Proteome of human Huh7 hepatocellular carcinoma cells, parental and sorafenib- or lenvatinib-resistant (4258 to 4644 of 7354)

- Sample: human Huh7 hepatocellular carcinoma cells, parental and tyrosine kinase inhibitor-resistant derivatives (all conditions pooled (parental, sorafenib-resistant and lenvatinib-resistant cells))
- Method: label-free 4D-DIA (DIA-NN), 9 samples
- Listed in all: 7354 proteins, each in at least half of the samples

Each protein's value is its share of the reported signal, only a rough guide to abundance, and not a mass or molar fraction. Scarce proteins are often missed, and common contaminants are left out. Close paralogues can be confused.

Rank	Gene	Name	Amount (ppm)	Seen in
4258	NFKB1	Nuclear factor NF-kappa-B p105 subunit	30	9/9
4259	COPS8	COP9 signalosome complex subunit 8	30	9/9
4260	MAP3K20	Mitogen-activated protein kinase kinase kinase 20	30	9/9
4261	RMDN2	Regulator of microtubule dynamics protein 2	30	9/9
4262	SAMD1	Sterile alpha motif domain-containing protein 1	30	9/9
4263	KDM3B	Lysine-specific demethylase 3B	30	9/9
4264	TIPRL	TIP41-like protein	30	9/9
4265	CPNE2	Copine-2	30	9/9
4266	ITSN2	Intersectin-2	30	9/9
4267	SH3BP4	SH3 domain-binding protein 4	30	9/9
4268	TRUB1	Pseudouridylate synthase TRUB1	30	9/9
4269	MIGA1	Mitoguardin 1	30	9/9
4270	PDCD2L	Programmed cell death protein 2-like	30	9/9
4271	PPIL2	RING-type E3 ubiquitin-protein ligase PPIL2	30	9/9
4272	PARD3	Partitioning defective 3 homolog	30	9/9
4273	FBXO28	F-box only protein 28	30	9/9
4274	CNPY4	Protein canopy homolog 4	30	9/9
4275	GBE1	1,4-alpha-glucan-branching enzyme	30	9/9
4276	SH2D4A	SH2 domain-containing protein 4A	30	9/9
4277	MGRN1	E3 ubiquitin-protein ligase MGRN1	30	9/9
4278	VPS13A	Intermembrane lipid transfer protein VPS13A	30	9/9
4279	MRPL51	Large ribosomal subunit protein mL51	30	9/9
4280	OGFR	Opioid growth factor receptor	30	9/9
4281	BICC1	Protein bicaudal C homolog 1	30	9/9
4282	ERO1B	ERO1-like protein beta	30	9/9
4283	SPTY2D1	Protein SPT2 homolog	30	9/9
4284	KCTD5	BTB/POZ domain-containing protein KCTD5	30	9/9
4285	CYRIB	CYFIP-related Rac1 interactor B	30	9/9
4286	MKLN1	Muskelin	30	9/9
4287	VPS16	Vacuolar protein sorting-associated protein 16 homolog	30	9/9
4288	TAF4	Transcription initiation factor TFIID subunit 4	30	9/9
4289	MAPRE2	Microtubule-associated protein RP/EB family member 2	30	9/9
4290	UBFD1	Ubiquitin domain-containing protein UBFD1	30	9/9
4291	RPP40	Ribonuclease P protein subunit p40	30	9/9
4292	VRK3	Serine/threonine-protein kinase VRK3	30	9/9
4293	PSMG1	Proteasome assembly chaperone 1	29	9/9
4294	PURA	Transcriptional activator protein Pur-alpha	29	9/9
4295	ZDHHC12	Palmitoyltransferase ZDHHC12	29	9/9
4296	CARM1	Histone-arginine methyltransferase CARM1	29	9/9
4297	SLC38A9	Neutral amino acid transporter 9	29	9/9
4298	BICD2	Protein bicaudal D homolog 2	29	9/9
4299	REPS1	RalBP1-associated Eps domain-containing protein 1	29	9/9
4300	HEBP2	Heme-binding protein 2	29	9/9
4301	ZNF740	Zinc finger protein 740	29	9/9
4302	RFK	Riboflavin kinase	29	9/9
4303	PSMF1	Proteasome inhibitor PI31 subunit	29	9/9
4304	CCDC134	Coiled-coil domain-containing protein 134	29	9/9
4305	CTSS	Cathepsin S	29	9/9
4306	PIGA	Phosphatidylinositol N-acetylglucosaminyltransferase subunit A	29	9/9
4307	SLC25A40	Mitochondrial glutathione transporter SLC25A40	29	9/9
4308	RHPN2	Rhophilin-2	29	9/9
4309	FERMT2	Fermitin family homolog 2	29	9/9
4310	TRIP6	Thyroid receptor-interacting protein 6	29	9/9
4311	ANKRD27	Ankyrin repeat domain-containing protein 27	29	9/9
4312	BBX	HMG box transcription factor BBX	29	9/9
4313	PPP2R5A	Serine/threonine-protein phosphatase 2A 56 kDa regulatory subunit alpha isoform	29	9/9
4314	CNNM4	Metal transporter CNNM4	29	9/9
4315	UPF2	Regulator of nonsense transcripts 2	29	9/9
4316	OSBPL10	Oxysterol-binding protein-related protein 10	29	9/9
4317	ASCC2	Activating signal cointegrator 1 complex subunit 2	29	9/9
4318	ZMAT2	Zinc finger matrin-type protein 2	29	9/9
4319	POLR3A	DNA-directed RNA polymerase III subunit RPC1	29	9/9
4320	UBN2	Ubinuclein-2	29	9/9
4321	ZMYM4	Zinc finger MYM-type protein 4	29	9/9
4322	IL17RA	Interleukin-17 receptor A	29	9/9
4323	PEX1	Peroxisomal ATPase PEX1	29	9/9
4324	MAD2L1	Mitotic spindle assembly checkpoint protein MAD2A	29	9/9
4325	VPS33A	Vacuolar protein sorting-associated protein 33A	29	9/9
4326	ZNF445	Zinc finger protein 445	29	9/9
4327	MBL2	Mannose-binding protein C	29	9/9
4328	CAPN5	Calpain-5	29	9/9
4329	VPS28	Vacuolar protein sorting-associated protein 28 homolog	29	9/9
4330	C2CD5	C2 domain-containing protein 5	29	9/9
4331	UGT2B17/UGT2B15	UDP-glucuronosyltransferase 2B17	29	9/9
4332	LMTK2	Serine/threonine-protein kinase LMTK2	29	9/9
4333	RRAS	Ras-related protein R-Ras	29	9/9
4334	MEF2D	Myocyte-specific enhancer factor 2D	29	9/9
4335	MT-ND1	NADH-ubiquinone oxidoreductase chain 1	29	9/9
4336	MTAP	S-methyl-5'-thioadenosine phosphorylase	29	9/9
4337	RNF2	E3 ubiquitin-protein ligase RING2	29	9/9
4338	MED9	Mediator of RNA polymerase II transcription subunit 9	29	9/9
4339	HPRT1	Hypoxanthine-guanine phosphoribosyltransferase	29	9/9
4340	PFDN4	Prefoldin subunit 4	29	9/9
4341	GLIPR2	Golgi-associated plant pathogenesis-related protein 1	29	9/9
4342	EIF2B2	Translation initiation factor eIF2B subunit beta	29	9/9
4343	LONP2	Lon protease homolog 2, peroxisomal	29	9/9
4344	CDYL	Chromodomain Y-like protein	29	9/9
4345	INTS4	Integrator complex subunit 4	29	9/9
4346	TAF9B	Transcription initiation factor TFIID subunit 9B	29	9/9
4347	ATP11A	Phospholipid-transporting ATPase IH	29	9/9
4348	BORCS6	BLOC-1-related complex subunit 6	29	9/9
4349	S100A9	Protein S100-A9	29	9/9
4350	HMMR	Hyaluronan mediated motility receptor	29	9/9
4351	YJU2	Splicing factor YJU2	29	9/9
4352	P3H3	Prolyl 3-hydroxylase 3	29	9/9
4353	TRIM4	E3 ubiquitin-protein ligase TRIM4	29	9/9
4354	ZHX2	Zinc fingers and homeoboxes protein 2	29	9/9
4355	FOXK2	Forkhead box protein K2	29	9/9
4356	CMTR1	Cap-specific mRNA (nucleoside-2'-O-)-methyltransferase 1	29	9/9
4357	ZC3HC1	Zinc finger C3HC-type protein 1	29	9/9
4358	POMGNT1	Protein O-linked-mannose beta-1,2-N-acetylglucosaminyltransferase 1	29	9/9
4359	AGMO	Alkylglycerol monooxygenase	28	9/9
4360	TNFRSF21	Tumor necrosis factor receptor superfamily member 21	28	9/9
4361	PCDH7	Protocadherin-7	28	9/9
4362	DIP2B	Disco-interacting protein 2 homolog B	28	9/9
4363	SMAP1	Stromal membrane-associated protein 1	28	9/9
4364	ANKZF1	tRNA endonuclease ANKZF1	28	9/9
4365	PIR	Pirin	28	9/9
4366	ACTR10	Actin-related protein 10	28	9/9
4367	RRAS2	Ras-related protein R-Ras2	28	9/9
4368	RUSC1	AP-4 complex accessory subunit RUSC1	28	9/9
4369	SREK1	Splicing regulatory glutamine/lysine-rich protein 1	28	9/9
4370	TBC1D20	TBC1 domain family member 20	28	9/9
4371	USP24	Ubiquitin carboxyl-terminal hydrolase 24	28	9/9
4372	GIT1	ARF GTPase-activating protein GIT1	28	9/9
4373	TOM1L2	TOM1-like protein 2	28	9/9
4374	RNF149	E3 ubiquitin-protein ligase RNF149	28	9/9
4375	TAF6	Transcription initiation factor TFIID subunit 6	28	9/9
4376	GATA6	Transcription factor GATA-6	28	9/9
4377	METAP1D	Methionine aminopeptidase 1D, mitochondrial	28	9/9
4378	MMAA	Methylmalonic aciduria type A protein, mitochondrial	28	9/9
4379	STRIP1	Striatin-interacting protein 1	28	9/9
4380	METTL15	12S rRNA N(4)-cytidine methyltransferase METTL15	28	9/9
4381	ITSN1	Intersectin-1	28	9/9
4382	PPP1R13L	RelA-associated inhibitor	28	9/9
4383	GMFB	Glia maturation factor beta	28	9/9
4384	MRM1	rRNA methyltransferase 1, mitochondrial	28	9/9
4385	EXOC6	Exocyst complex component 6	28	9/9
4386	RIOX1	Ribosomal oxygenase 1	28	9/9
4387	METTL8	tRNA N(3)-cytidine methyltransferase METTL8, mitochondrial	28	9/9
4388	WDR11	WD repeat-containing protein 11	28	9/9
4389	F10	Coagulation factor X	28	9/9
4390	DBR1	Lariat debranching enzyme	28	9/9
4391	CIZ1	Cip1-interacting zinc finger protein	28	9/9
4392	OBSL1	Obscurin-like protein 1	28	9/9
4393	BRMS1	Breast cancer metastasis-suppressor 1	28	9/9
4394	PNPO	Pyridoxine-5'-phosphate oxidase	28	9/9
4395	CCNB1	G2/mitotic-specific cyclin-B1	28	9/9
4396	TOMM40L	Mitochondrial import receptor subunit TOM40B	28	9/9
4397	UTP25	U3 small nucleolar RNA-associated protein 25 homolog	28	9/9
4398	PALLD	Palladin	28	9/9
4399	FBXL6	F-box/LRR-repeat protein 6	28	9/9
4400	DHX35	Probable ATP-dependent RNA helicase DHX35	28	9/9
4401	RBIS	Ribosomal biogenesis factor	28	9/9
4402	ERG28	Ergosterol biosynthetic protein 28 homolog	28	9/9
4403	POU2F1	POU domain, class 2, transcription factor 1	28	9/9
4404	ELP1	Elongator complex protein 1	28	9/9
4405	SWAP70	Switch-associated protein 70	28	9/9
4406	TBC1D9B	TBC1 domain family member 9B	28	9/9
4407	L3MBTL2	Lethal(3)malignant brain tumor-like protein 2	28	9/9
4408	ST3GAL1	CMP-N-acetylneuraminate-beta-galactosamide-alpha-2,3-sialyltransferase 1	28	9/9
4409	MASP1	Mannan-binding lectin serine protease 1	28	9/9
4410	TFCP2	Alpha-globin transcription factor CP2	28	9/9
4411	SETD1A	Histone-lysine N-methyltransferase SETD1A	28	9/9
4412	AKR1B10	Aldo-keto reductase family 1 member B10	28	9/9
4413	MBTPS1	Membrane-bound transcription factor site-1 protease	28	9/9
4414	GPC1	Glypican-1	28	7/9
4415	PPFIA1	Liprin-alpha-1	28	9/9
4416	AKAP13	A-kinase anchor protein 13	28	9/9
4417	NFRKB	Nuclear factor related to kappa-B-binding protein	28	9/9
4418	FBXO11	F-box only protein 11	28	9/9
4419	PCYOX1L	Prenylcysteine oxidase 1-like	28	9/9
4420	BABAM1	BRISC and BRCA1-A complex member 1	28	9/9
4421	MRS2	Magnesium transporter MRS2 homolog, mitochondrial	28	9/9
4422	HSD3B7	3 beta-hydroxysteroid dehydrogenase type 7	28	9/9
4423	UACA	Uveal autoantigen with coiled-coil domains and ankyrin repeats	28	9/9
4424	PLA2G4A	Cytosolic phospholipase A2	28	9/9
4425	GCC1	GRIP and coiled-coil domain-containing protein 1	28	9/9
4426	GPR89A/GPR89B	Golgi pH regulator A	28	9/9
4427	FIBP	Acidic fibroblast growth factor intracellular-binding protein	28	9/9
4428	CPQ	Carboxypeptidase Q	28	9/9
4429	MTHFS	5-formyltetrahydrofolate cyclo-ligase	28	9/9
4430	USP19	Ubiquitin carboxyl-terminal hydrolase 19	28	9/9
4431	BLM	RecQ-like DNA helicase BLM	28	9/9
4432	DNAH9	Dynein axonemal heavy chain 9	28	9/9
4433	C1orf198	Uncharacterized protein C1orf198	28	9/9
4434	FAM3A	Protein FAM3A	28	9/9
4435	TK2	Thymidine kinase 2, mitochondrial	28	9/9
4436	PRR11	Proline-rich protein 11	28	9/9
4437	RAB17	Ras-related protein Rab-17	28	9/9
4438	ADAM15	Disintegrin and metalloproteinase domain-containing protein 15	28	9/9
4439	ZMYM3	Zinc finger MYM-type protein 3	28	9/9
4440	MIDEAS	Mitotic deacetylase associated SANT domain protein	28	9/9
4441	ZNF189	Zinc finger protein 189	28	9/9
4442	AFG2B	ATPase family gene 2 protein homolog B	28	9/9
4443	TNFAIP2	Tumor necrosis factor alpha-induced protein 2	27	9/9
4444	RSRC2	Arginine/serine-rich coiled-coil protein 2	27	9/9
4445	MYL1	Myosin light chain 1/3, skeletal muscle isoform	27	8/9
4446	ZMYM2	Zinc finger MYM-type protein 2	27	9/9
4447	PUSL1	tRNA pseudouridine synthase-like 1	27	9/9
4448	APOBEC3F	DNA dC->dU-editing enzyme APOBEC-3F	27	9/9
4449	OVCA2	Esterase OVCA2	27	9/9
4450	DTL	Denticleless protein homolog	27	9/9
4451	TATDN1	Deoxyribonuclease TATDN1	27	9/9
4452	NF2	Merlin	27	9/9
4453	ACSM3	Acyl-coenzyme A synthetase ACSM3, mitochondrial	27	9/9
4454	MAP1B	Microtubule-associated protein 1B	27	9/9
4455	TMEM168	Transmembrane protein 168	27	9/9
4456	BRCC3	Lys-63-specific deubiquitinase BRCC36	27	9/9
4457	ZNF644	Zinc finger protein 644	27	9/9
4458	PALMD	Palmdelphin	27	9/9
4459	YEATS2	YEATS domain-containing protein 2	27	9/9
4460	ACSF3	Malonate--CoA ligase ACSF3, mitochondrial	27	9/9
4461	CFDP1	Craniofacial development protein 1	27	9/9
4462	ZCCHC10	Zinc finger CCHC domain-containing protein 10	27	9/9
4463	PPME1	Protein phosphatase methylesterase 1	27	9/9
4464	AGXT	Alanine--glyoxylate aminotransferase	27	6/9
4465	NDFIP1	NEDD4 family-interacting protein 1	27	9/9
4466	CSNK1G2	Casein kinase I isoform gamma-2	27	9/9
4467	PLXNB1	Plexin-B1	27	9/9
4468	PDCD7	Programmed cell death protein 7	27	9/9
4469	KDM5A	Lysine-specific demethylase 5A	27	9/9
4470	LUM	Lumican	27	8/9
4471	PARVA	Alpha-parvin	27	9/9
4472	GOLGA8A/GOLGA8B	Golgin subfamily A member 8A	27	9/9
4473	MFSD5	Molybdate-anion transporter	27	9/9
4474	EFCAB14	EF-hand calcium-binding domain-containing protein 14	27	9/9
4475	MAFF	Transcription factor MafF	27	9/9
4476	NAGLU	Alpha-N-acetylglucosaminidase	27	9/9
4477	TMEM248	Transmembrane protein 248	27	9/9
4478	GTPBP6	Putative GTP-binding protein 6	27	9/9
4479	SORBS1	Sorbin and SH3 domain containing 1	27	9/9
4480	UIMC1	BRCA1-A complex subunit RAP80	27	9/9
4481	NRBP1	Nuclear receptor-binding protein	27	9/9
4482	PLK1	Serine/threonine-protein kinase PLK1	27	9/9
4483	ABRAXAS1	BRCA1-A complex subunit Abraxas 1	27	9/9
4484	PLS1	Plastin-1	27	9/9
4485	RPP25	Ribonuclease P protein subunit p25	27	9/9
4486	ANK2	Ankyrin-2	27	9/9
4487	NR2C2	Nuclear receptor subfamily 2 group C member 2	27	9/9
4488	PNPLA4	Patatin-like phospholipase domain-containing protein 4	27	9/9
4489	GGA1	ADP-ribosylation factor-binding protein GGA1	27	9/9
4490	TOM1L1	TOM1-like protein 1	27	9/9
4491	REEP6	Receptor expression-enhancing protein 6	27	9/9
4492	TBP	TATA-box-binding protein	27	9/9
4493	UBAP2	Ubiquitin-associated protein 2	27	9/9
4494	FASTKD1	FAST kinase domain-containing protein 1, mitochondrial	27	9/9
4495	NRDC	Nardilysin	27	9/9
4496	RNF113A	E3 ubiquitin-protein ligase RNF113A	27	9/9
4497	GALE	UDP-glucose 4-epimerase	27	9/9
4498	EIF4ENIF1	Eukaryotic translation initiation factor 4E transporter	27	9/9
4499	CTSH	Pro-cathepsin H	27	9/9
4500	RAB6B	Ras-related protein Rab-6B	27	9/9
4501	VAV2	Guanine nucleotide exchange factor VAV2	27	9/9
4502	TMEM39A	Transmembrane protein 39A	27	9/9
4503	NOTCH1	Neurogenic locus notch homolog protein 1	27	9/9
4504	NAXE	NAD(P)H-hydrate epimerase	27	9/9
4505	CLCN5	H(+)/Cl(-) exchange transporter 5	27	9/9
4506	CARD19	Caspase recruitment domain-containing protein 19	27	9/9
4507	C5orf24	UPF0461 protein C5orf24	27	9/9
4508	CDC16	Cell division cycle protein 16 homolog	27	9/9
4509	COG8	Conserved oligomeric Golgi complex subunit 8	27	9/9
4510	MRI1	Methylthioribose-1-phosphate isomerase	27	9/9
4511	QPCTL	Glutaminyl-peptide cyclotransferase-like protein	27	9/9
4512	IL31RA	Interleukin-31 receptor subunit alpha	27	9/9
4513	TIMM29	Mitochondrial import inner membrane translocase subunit Tim29	27	9/9
4514	CWF19L1	CWF19-like protein 1	27	9/9
4515	RABEP1	Rab GTPase-binding effector protein 1	27	9/9
4516	EXOC5	Exocyst complex component 5	27	9/9
4517	CREBBP	CREB-binding protein	27	9/9
4518	TRMT61B	tRNA (adenine(58)-N(1))-methyltransferase, mitochondrial	27	9/9
4519	CNOT2	CCR4-NOT transcription complex subunit 2	27	9/9
4520	DFFA	DNA fragmentation factor subunit alpha	27	9/9
4521	DOCK6	Dedicator of cytokinesis protein 6	27	9/9
4522	MFAP3	Microfibril-associated glycoprotein 3	27	9/9
4523	NAA35	N-alpha-acetyltransferase 35, NatC auxiliary subunit	27	9/9
4524	CCDC59	Thyroid transcription factor 1-associated protein 26	27	9/9
4525	HNMT	Histamine N-methyltransferase	27	9/9
4526	NFAT5	Nuclear factor of activated T-cells 5	27	9/9
4527	TOR1B	Torsin-1B	27	9/9
4528	MOSPD1	Motile sperm domain-containing protein 1	27	9/9
4529	GPATCH8	G patch domain-containing protein 8	27	9/9
4530	HGFAC	Hepatocyte growth factor activator serine protease	27	9/9
4531	ATOX1	Copper transport protein ATOX1	27	9/9
4532	THG1L	Probable tRNA(His) guanylyltransferase	27	9/9
4533	CTNNAL1	Alpha-catulin	27	9/9
4534	MRM3	rRNA methyltransferase 3, mitochondrial	26	9/9
4535	XPO5	Exportin-5	26	9/9
4536	TAPT1	Transmembrane anterior posterior transformation protein 1 homolog	26	9/9
4537	CHPF2	Chondroitin sulfate glucuronyltransferase	26	9/9
4538	LLGL2	LLGL scribble cell polarity complex component 2	26	9/9
4539	TRMT1L	tRNA (guanine(27)-N(2))-dimethyltransferase	26	9/9
4540	CHMP5	Charged multivesicular body protein 5	26	9/9
4541	C8orf33	UPF0488 protein C8orf33	26	9/9
4542	TBC1D2B	TBC1 domain family member 2B	26	9/9
4543	WDR91	WD repeat-containing protein 91	26	9/9
4544	HGH1	Protein HGH1 homolog	26	9/9
4545	DEAF1	Deformed epidermal autoregulatory factor 1 homolog	26	9/9
4546	CDK5RAP2	CDK5 regulatory subunit-associated protein 2	26	9/9
4547	CLK3	Dual specificity protein kinase CLK3	26	9/9
4548	CHMP6	Charged multivesicular body protein 6	26	9/9
4549	KDM6A	Lysine-specific demethylase 6A	26	9/9
4550	HINT1	Adenosine 5'-monophosphoramidase HINT1	26	9/9
4551	FKRP	Ribitol 5-phosphate transferase FKRP	26	9/9
4552	CDK13	Cyclin-dependent kinase 13	26	9/9
4553	TP53I11	Tumor protein p53-inducible protein 11	26	9/9
4554	FADS3	Fatty acid desaturase 3	26	9/9
4555	RALGDS	Ral guanine nucleotide dissociation stimulator	26	9/9
4556	ASDURF	ASNSD1 upstream open reading frame protein	26	9/9
4557	NHLRC2	NHL repeat-containing protein 2	26	9/9
4558	PGAP6	Post-GPI attachment to proteins factor 6	26	9/9
4559	TC2N	Tandem C2 domains nuclear protein	26	8/9
4560	CZIB	CXXC motif containing zinc binding protein	26	9/9
4561	AHCYL2	Adenosylhomocysteinase 3	26	9/9
4562	POLR3B	DNA-directed RNA polymerase III subunit RPC2	26	9/9
4563	TTYH3	Protein tweety homolog 3	26	9/9
4564	ARSB	Arylsulfatase B	26	9/9
4565	LCMT1	Leucine carboxyl methyltransferase 1	26	9/9
4566	PCGF6	Polycomb group RING finger protein 6	26	9/9
4567	COX16	Cytochrome c oxidase assembly protein COX16 homolog, mitochondrial	26	9/9
4568	GOPC	Golgi-associated PDZ and coiled-coil motif-containing protein	26	9/9
4569	RNPC3	RNA-binding region-containing protein 3	26	9/9
4570	PLEKHA6	Pleckstrin homology domain-containing family A member 6	26	9/9
4571	ALG13	UDP-N-acetylglucosamine transferase subunit ALG13	26	9/9
4572	SLC2A8	Solute carrier family 2, facilitated glucose transporter member 8	26	9/9
4573	CHMP2A	Charged multivesicular body protein 2a	26	9/9
4574	MFSD9	Major facilitator superfamily domain-containing protein 9	26	9/9
4575	NR2F2	COUP transcription factor 2	26	9/9
4576	MEN1	Menin	26	9/9
4577	GLUL	Glutamine synthetase	26	9/9
4578	ENSA	Alpha-endosulfine	26	9/9
4579	C18orf21	UPF0711 protein C18orf21	26	9/9
4580	KIAA1671	Uncharacterized protein KIAA1671	26	9/9
4581	ELF1	ETS-related transcription factor Elf-1	26	9/9
4582	PIEZO1	Piezo-type mechanosensitive ion channel component 1	26	9/9
4583	EIF4B	Eukaryotic translation initiation factor 4B	26	9/9
4584	GPS1	COP9 signalosome complex subunit 1	26	9/9
4585	CASK	Peripheral plasma membrane protein CASK	26	9/9
4586	PISD	Phosphatidylserine decarboxylase proenzyme, mitochondrial	26	9/9
4587	JUN	Transcription factor Jun	26	9/9
4588	ARL2	ADP-ribosylation factor-like protein 2	26	9/9
4589	PSMB8	Proteasome subunit beta type-8	26	9/9
4590	XYLB	Xylulose kinase	26	9/9
4591	BRD2	Bromodomain-containing protein 2	26	9/9
4592	BAMBI	BMP and activin membrane-bound inhibitor homolog	26	9/9
4593	RPIA	Ribose-5-phosphate isomerase	26	9/9
4594	ATP9A	Probable phospholipid-transporting ATPase IIA	26	9/9
4595	WDR6	tRNA (34-2'-O)-methyltransferase regulator WDR6	26	9/9
4596	HSPA14	Heat shock 70 kDa protein 14	26	9/9
4597	GAPVD1	GTPase-activating protein and VPS9 domain-containing protein 1	26	9/9
4598	ENTR1	Endosome-associated-trafficking regulator 1	26	9/9
4599	NRM	Nurim	26	9/9
4600	DOCK8	Dedicator of cytokinesis protein 8	26	9/9
4601	CASP6	Caspase-6	26	9/9
4602	TIMP3	Metalloproteinase inhibitor 3	26	9/9
4603	WASHC5	WASH complex subunit 5	26	9/9
4604	MED18	Mediator of RNA polymerase II transcription subunit 18	26	9/9
4605	SEL1L3	Protein sel-1 homolog 3	26	9/9
4606	TMEM141	Transmembrane protein 141	26	9/9
4607	HSD11B2	11-beta-hydroxysteroid dehydrogenase type 2	26	9/9
4608	TMEM87B	Transmembrane protein 87B	26	9/9
4609	CLIP2	CAP-Gly domain-containing linker protein 2	26	9/9
4610	PRR14	Proline-rich protein 14	26	9/9
4611	TRAPPC2L	Trafficking protein particle complex subunit 2-like protein	25	9/9
4612	WRNIP1	ATPase WRNIP1	25	9/9
4613	GTF2H1	General transcription factor IIH subunit 1	25	9/9
4614	ZFYVE16	Zinc finger FYVE domain-containing protein 16	25	9/9
4615	SKA1	SKA complex subunit 1	25	9/9
4616	DERPC	Decreased expression in renal and prostate cancer protein	25	9/9
4617	AP3S2	AP-3 complex subunit sigma-2	25	9/9
4618	TXNDC2	Thioredoxin domain-containing protein 2	25	9/9
4619	UBE2K	Ubiquitin-conjugating enzyme E2 K	25	9/9
4620	INPP5A	Inositol polyphosphate-5-phosphatase A	25	9/9
4621	CDCA2	Cell division cycle-associated protein 2	25	9/9
4622	INO80D	INO80 complex subunit D	25	9/9
4623	MAU2	MAU2 chromatid cohesion factor homolog	25	9/9
4624	PON3	Serum paraoxonase/lactonase 3	25	9/9
4625	KLB	Beta-klotho	25	9/9
4626	IL10RB	Interleukin-10 receptor subunit beta	25	9/9
4627	PPIC	Peptidyl-prolyl cis-trans isomerase C	25	9/9
4628	ATP7B	Copper-transporting ATPase 2	25	9/9
4629	UPK1B	Uroplakin-1b	25	7/9
4630	PUDP	Pseudouridine-5'-phosphatase	25	9/9
4631	MELTF	Melanotransferrin	25	9/9
4632	UBE3C	Ubiquitin-protein ligase E3C	25	9/9
4633	CCDC61	Centrosomal protein CCDC61	25	9/9
4634	SIAE	Sialate O-acetylesterase	25	9/9
4635	CKS1B	Cyclin-dependent kinases regulatory subunit 1	25	9/9
4636	CDC20	Cell division cycle protein 20 homolog	25	9/9
4637	TFPI	Tissue factor pathway inhibitor	25	9/9
4638	HERPUD1	Homocysteine-responsive endoplasmic reticulum-resident ubiquitin-like domain member 1 protein	25	9/9
4639	ABHD3	Phospholipase ABHD3	25	9/9
4640	SPTLC3	Serine palmitoyltransferase 3	25	9/9
4641	LSM14A	Protein LSM14 homolog A	25	9/9
4642	GPX3	Glutathione peroxidase 3	25	9/9
4643	RHOT1	Mitochondrial Rho GTPase 1	25	9/9
4644	FHIP2B	FHF complex subunit HOOK-interacting protein 2B	25	9/9